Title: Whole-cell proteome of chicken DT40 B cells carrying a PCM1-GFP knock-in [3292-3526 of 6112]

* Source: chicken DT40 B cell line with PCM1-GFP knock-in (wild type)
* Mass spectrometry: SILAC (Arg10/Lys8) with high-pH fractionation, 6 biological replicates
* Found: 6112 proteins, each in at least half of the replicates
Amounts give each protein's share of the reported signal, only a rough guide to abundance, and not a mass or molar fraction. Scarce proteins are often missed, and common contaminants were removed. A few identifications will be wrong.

* Uncharacterized protein (CASP6)  16 ppm
* 2-methoxy-6-polyprenyl-1,4-benzoquinol methylase, mitochondrial (COQ5)  16 ppm
* Uncharacterized protein (PGM2L1)  16 ppm
* Isoform of E1C8M8, Uncharacterized protein (ABAT)  16 ppm
* Uncharacterized protein (WDR55)  16 ppm
* Uncharacterized protein (PDE6D)  16 ppm
* Uncharacterized protein (AAMDC)  16 ppm
* Chromatin modification-related protein MEAF6 (MEAF6)  16 ppm
* Uncharacterized protein (SLC25A25)  16 ppm
* Uncharacterized protein (SEC24D)  16 ppm
* Uncharacterized protein (FAM168A)  16 ppm
* Isoform of A0A1D5NYF5, Uncharacterized protein (RALGAPA1)  16 ppm
* Uncharacterized protein (SCARB2)  16 ppm
* Forkhead box protein P1 (FOXP1)  16 ppm
* Uncharacterized protein (NCF4)  16 ppm
* Uncharacterized protein (MCCC2)  16 ppm
* ORM1-like protein 2 (ORMDL2)  16 ppm
* N-lysine methyltransferase SMYD2 (SMYD2)  16 ppm
* Uncharacterized protein (ABCD4)  16 ppm
* Uncharacterized protein (RHOF)  16 ppm
* Isoform of A0A1D5P9V3, Uncharacterized protein (TCEA2)  16 ppm
* Beta-1,4-galactosyltransferase (CKI)  16 ppm
* Isoform of E1C6X5, Uncharacterized protein (CRTC1)  16 ppm
* Uncharacterized protein (GCC1)  16 ppm
* Uncharacterized protein (E1BS75)  16 ppm
* Tetraspanin (CD81)  16 ppm
* Isoform of F1NVK8, Uncharacterized protein (SRGAP3)  16 ppm
* Glutamyl-tRNA(Gln) amidotransferase subunit B, mitochondrial (GATB)  16 ppm
* Uncharacterized protein (LOC424401)  16 ppm
* Isoform of A0A1D5P5W0, Non-specific serine/threonine protein kinase (MELK)  16 ppm
* Uncharacterized protein (TRIM3)  16 ppm
* Isoform of A0A1D5PA03, Oct binding factor 1 (chOBF-1)  16 ppm
* Uncharacterized protein (TADA3)  16 ppm
* Isoform of R4GLP5, Uncharacterized protein (A0A1D5PX86)  16 ppm
* Isoform of A0A1D5P8V4, Uncharacterized protein (ARID4A)  16 ppm
* Uncharacterized protein (PIBF1)  16 ppm
* Acyl-coenzyme A oxidase (ACOX1)  16 ppm
* Isoform of Q90835, Uncharacterized protein (EEF1A1)  16 ppm
* Uncharacterized protein (CPPED1)  16 ppm
* Uncharacterized protein (POMP)  16 ppm
* Uncharacterized protein (LAS1L)  16 ppm
* Isoform of A0A1D5P4K5, Phosphatidylinositol-4-phosphate 5-kinase type-1 gamma isoform 2 (PIPKIgamma87)  16 ppm
* Isoform of A0A1D5PZH3, Uncharacterized protein (GLB1L2)  16 ppm
* STING ER exit protein (CXORF56)  16 ppm
* Uncharacterized protein (BIRC5)  16 ppm
* Histone acetyltransferase (A0A1D6UPT7)  16 ppm
* Uncharacterized protein (A0A1D5P670)  16 ppm
* Isoform of A0A1D5P158, Uncharacterized protein (EXOC1)  16 ppm
* Nuclear distribution protein nudE homolog 1 (NDE1)  16 ppm
* Uncharacterized protein (DHPS)  16 ppm
* Isoform of F1NA82, Uncharacterized protein (SGTB)  16 ppm
* Uncharacterized protein (NEMP1)  16 ppm
* Survival motor neuron protein (SMN)  16 ppm
* Uncharacterized protein (CANT1)  15 ppm
* Non-histone chromosomal protein HMG-14B (HMG14)  15 ppm
* Uncharacterized protein (ARHGAP18)  15 ppm
* Receptor expression-enhancing protein (REEP3)  15 ppm
* Uncharacterized protein (DNAJB12)  15 ppm
* Uncharacterized protein (E1C0P2)  15 ppm
* Isoform of A0A1L1RZU1, Uncharacterized protein (POLR1D)  15 ppm
* Uncharacterized protein (MED30)  15 ppm
* Anion exchange protein (SLC4A7)  15 ppm
* Uncharacterized protein (GGA3)  15 ppm
* Zinc finger E-box-binding homeobox 1 (ZEB1)  15 ppm
* Nsl1 protein (Nsl1/DC31)  15 ppm
* Isoform of E1C5V2, Uncharacterized protein (MED28)  15 ppm
* Uncharacterized protein (GABARAPL2)  15 ppm
* Isoform of E1C7V7, Uncharacterized protein (EMSY)  15 ppm
* NAD-dependent protein deacylase sirtuin-5, mitochondrial (SIRT5)  15 ppm
* Telomeric repeat-binding factor 2-interacting protein 1 (TERF2IP)  15 ppm
* DNA replication complex GINS protein PSF2 (GINS2)  15 ppm
* Isoform of Q5ZIC8, Importin-13 (IPO13)  15 ppm
* Uncharacterized protein (BCAS3)  15 ppm
* tRNA-uridine aminocarboxypropyltransferase 1 (LOC770318)  15 ppm
* Isoform of A0A1L1RL93, Uncharacterized protein (NTAN1)  15 ppm
* Uncharacterized protein (A0A1D5PNS0)  15 ppm
* SOSS complex subunit C (INIP)  15 ppm
* Uncharacterized protein (TMEM259)  15 ppm
* Isoform of A0A1D5PJE0, Polypeptide N-acetylgalactosaminyltransferase (GALNT7)  15 ppm
* Protein Churchill (CHURC1)  15 ppm
* Uncharacterized protein (TOR1B)  15 ppm
* Uncharacterized protein (SPG21)  15 ppm
* Uncharacterized protein (DCAF7)  15 ppm
* Isoform of E1BT30, Uncharacterized protein (IFT80)  15 ppm
* Uncharacterized protein (DIS3L)  15 ppm
* Uncharacterized protein (FAM3C)  15 ppm
* Uncharacterized protein (NAA30)  15 ppm
* Uncharacterized protein (LOC101751061)  15 ppm
* Uncharacterized protein (TMA16)  15 ppm
* Uncharacterized protein (COA6)  15 ppm
* Uncharacterized protein (VPS18)  15 ppm
* Uncharacterized protein (HDGFRP3)  15 ppm
* Uncharacterized protein (A0A1D5P4V2)  15 ppm
* Uncharacterized protein (DYNLL2)  15 ppm
* Uncharacterized protein (A0A1D5PNX5)  15 ppm
* Isoform of A0A1L1RJ16, Uncharacterized protein (GMNN)  15 ppm
* Beclin-1 (BECN1)  15 ppm
* DNA-binding protein Ikaros (IKZF1)  15 ppm
* tRNA selenocysteine-associated protein 1 (C2H6orf52)  15 ppm
* Isoform of Q5ZK91, Uncharacterized protein (CDC27)  15 ppm
* Isoform of F1NDZ7, Uncharacterized protein (FBXO21)  15 ppm
* Uncharacterized protein (RAPGEF1)  15 ppm
* Syntaxin-6 (STX6)  15 ppm
* Uncharacterized protein (HEATR3)  15 ppm
* Uncharacterized protein (C12ORF57)  15 ppm
* Isoform of A0A1D5P1V6, Uncharacterized protein (PHKB)  15 ppm
* DNA repair and recombination protein RAD54-like (RAD54L)  15 ppm
* Uncharacterized protein (A0A1D5PZB5)  15 ppm
* Isoform of A0A1L1RWL1, Ubiquitin-conjugating enzyme (UBE2A)  15 ppm
* Uncharacterized protein (MECR)  15 ppm
* Isoform of F1NRD6, Uncharacterized protein (PTBP2)  15 ppm
* Uncharacterized protein (MLXIP)  15 ppm
* Striatin interacting protein 1 (STRIP1)  15 ppm
* Uncharacterized protein (A0A1D5PSX0)  15 ppm
* Uncharacterized protein (RFX3)  15 ppm
* Uncharacterized protein (A0A1D5PDN2)  15 ppm
* Uncharacterized protein (BRK1)  15 ppm
* Uncharacterized protein (COX15)  15 ppm
* Uncharacterized protein (CC2D1B)  15 ppm
* Uncharacterized protein (ABCB8)  15 ppm
* Exocyst complex component 8 (EXOC8)  15 ppm
* Uncharacterized protein (HELZ)  15 ppm
* Aldose 1-epimerase (GALM)  15 ppm
* Oxysterol-binding protein (F1NLE6)  15 ppm
* Uncharacterized protein (MAP1LC3B)  15 ppm
* Isoform of R4GIV8, Uncharacterized protein (UBE2R2)  15 ppm
* Uncharacterized protein (VMP1)  15 ppm
* Uncharacterized protein (A0A1D5PX51)  15 ppm
* Secretory carrier-associated membrane protein (SCAMP1)  15 ppm
* Uncharacterized protein (A0A1D5PKL4)  15 ppm
* Uncharacterized protein (TOR1A)  15 ppm
* Isoform of A0A1D5NUU0, Protein-serine/threonine kinase (ADRBK1)  15 ppm
* Thioredoxin related transmembrane protein 2 (Gga.34886)  15 ppm
* Uncharacterized protein (GALK2)  15 ppm
* Uncharacterized protein (CCDC88A)  14 ppm
* Uncharacterized protein (LYSMD2)  14 ppm
* Isoform of A0A1D5PV10, Uncharacterized protein (A0A1D5PFQ4)  14 ppm
* Uncharacterized protein (F1NM11)  14 ppm
* Uncharacterized protein (STK16)  14 ppm
* Uncharacterized protein (GLCCI1)  14 ppm
* Isoform of Q2Z1W2, Centromere protein U (CENPU)  14 ppm
* Isoform of Q5ZJB0, Neurofibromatosis 2 (NF2)  14 ppm
* Isoform of A0A1D5NV84, Uncharacterized protein (SBF1)  14 ppm
* Isoform of A0A1D5PX99, Uncharacterized protein (FTO)  14 ppm
* Uncharacterized protein (ZNF451)  14 ppm
* Isoform of F1NST1, Uncharacterized protein (ACSS2)  14 ppm
* Uncharacterized protein (F1NG80)  14 ppm
* Isoform of A0A1D5P2K7, Uncharacterized protein (A0A1D5PXY4)  14 ppm
* 2-(3-amino-3-carboxypropyl)histidine synthase subunit 1 (DPH1)  14 ppm
* Isoform of Q5ZIB0, Uncharacterized protein (SDF2L1)  14 ppm
* Dehydrogenase/reductase SDR family member 11 (DHRS11)  14 ppm
* Presenilin-1 (PSEN1)  14 ppm
* Uncharacterized protein (NEK6)  14 ppm
* Uncharacterized protein (ERN1)  14 ppm
* Uncharacterized protein (SKA3)  14 ppm
* Isoform of A0A1D5P6A4, Uncharacterized protein (PIK3R6)  14 ppm
* Uncharacterized protein (GTF3C1)  14 ppm
* Uncharacterized protein (SIVA1)  14 ppm
* Uncharacterized protein (CPD)  14 ppm
* Rho GTPase-activating protein 26 (ARHGAP26)  14 ppm
* Isoform of Q5F3F3, Uncharacterized protein (MICAL1)  14 ppm
* Uncharacterized protein (NCK2)  14 ppm
* tRNA-splicing endonuclease subunit Sen2 (TSEN2)  14 ppm
* Isoform of A0A1L1RK23, Uncharacterized protein (COG7)  14 ppm
* Uncharacterized protein (A0A1D5NW61)  14 ppm
* Uncharacterized protein (RPP30)  14 ppm
* Uncharacterized protein (A0A1D5NT33)  14 ppm
* Leucine-rich repeat-containing protein 40 (LRRC40)  14 ppm
* Chaperone Ric-8A (RIC8A)  14 ppm
* Uncharacterized protein (HEPH)  14 ppm
* Uncharacterized protein (A0A1D5P4X3)  14 ppm
* Uncharacterized protein (FAM185A)  14 ppm
* Uncharacterized protein (CEP112)  14 ppm
* Uncharacterized protein (E1C172)  14 ppm
* Uncharacterized protein (A0A1D5NVV5)  14 ppm
* Isoform of A0A1D5P6E8, Uncharacterized protein (ACSF3)  14 ppm
* Uncharacterized protein (FOXK2)  14 ppm
* FHF complex subunit HOOK interacting protein 2A (FAM160B1)  14 ppm
* Guanine nucleotide-binding protein subunit gamma (GNG2)  14 ppm
* Isoform of F1NEA1, Uncharacterized protein (ADD3)  14 ppm
* Isoform of A0A1D5PJC4, Uncharacterized protein (CEP290)  14 ppm
* Isoform of A0A1D5PS13, Uncharacterized protein (LAPTM5)  14 ppm
* Uncharacterized protein (ALDH6A1)  14 ppm
* Isoform of E1BQP3, Uncharacterized protein (GTF2I)  14 ppm
* Procollagen-lysine,2-oxoglutarate 5-dioxygenase 1 (PLOD1)  14 ppm
* Uncharacterized protein (RSL24D1)  14 ppm
* Uncharacterized protein (F1NLA2)  14 ppm
* Isoform of A0A1D5PHM6, Uncharacterized protein (MRPS16)  14 ppm
* Isoform of E1C9F3, Chloride channel protein (CLCN3)  14 ppm
* Uncharacterized protein (FAAH2)  14 ppm
* Uncharacterized protein (F1NLN4)  14 ppm
* Uncharacterized protein (SLC25A32)  14 ppm
* Isoform of A0A1L1RJL0, Uncharacterized protein (THOC3)  14 ppm
* Uncharacterized protein (MTMR12)  14 ppm
* Isoform of F1NKC1, Uncharacterized protein (KDM6A)  14 ppm
* Sulfhydryl oxidase 1 (QSOX1)  14 ppm
* Uncharacterized protein (CHD9)  14 ppm
* Uncharacterized protein (A0A1D5P4E1)  14 ppm
* Isoform of Q5ZLZ4, Uncharacterized protein (BET1L)  14 ppm
* Isoform of R4GHL2, Protein kinase C (PRKCA)  14 ppm
* Uncharacterized protein (MRPL53)  14 ppm
* Histone-lysine N-methyltransferase (WHSC1)  14 ppm
* Receptor protein serine/threonine kinase (ChALK5)  14 ppm
* Centromere protein Q (CENPQ)  14 ppm
* Uncharacterized protein (PM20D2)  14 ppm
* Uncharacterized protein (ZFC3H1)  14 ppm
* Uncharacterized protein (WDR89)  14 ppm
* Isoform of F1NSQ1, Uncharacterized protein (AIMP2)  14 ppm
* Synaptosomal-associated protein (SNAP23)  13 ppm
* Uncharacterized protein (FAAP100)  13 ppm
* Uncharacterized protein (MED18)  13 ppm
* Uncharacterized protein (RALGAPB)  13 ppm
* Uncharacterized protein (DPH5)  13 ppm
* Uncharacterized protein (WBP2NL)  13 ppm
* Acylphosphatase-1 (ACYP1)  13 ppm
* Uncharacterized protein (EXOC5)  13 ppm
* Isoform of F1P0C4, Uncharacterized protein (SIRT6)  13 ppm
* Charged multivesicular body protein 2b (CHMP2B)  13 ppm
* Uncharacterized protein (GPN2)  13 ppm
* Uncharacterized protein (A0A1D5P330)  13 ppm
* Peroxisomal N(1)-acetyl-spermine/spermidine oxidase (LOC770870)  13 ppm
* Isoform of A0A1D5PLS1, Uncharacterized protein (AFTPH)  13 ppm
* Uncharacterized protein (MRPL20)  13 ppm
* Uncharacterized protein (FNBP1L)  13 ppm
* Uncharacterized protein (BAK1)  13 ppm
* tRNA dimethylallyltransferase (TRIT1)  13 ppm
* Isoform of R4GJZ6, Uncharacterized protein (GOLPH3)  13 ppm
* Uncharacterized protein (SLC15A4)  13 ppm
* Isoform of F1NX57, Uncharacterized protein (GRHPR)  13 ppm
* Uncharacterized protein (XPC)  13 ppm
* Uncharacterized protein (SNAP29)  13 ppm
* Stromal membrane-associated protein 2 (SMAP2)  13 ppm
* tRNA N(3)-cytidine methyltransferase METTL2 (METTL2)  13 ppm
* Uncharacterized protein (PDCD2)  13 ppm
* Eyes absent homolog (EYA3)  13 ppm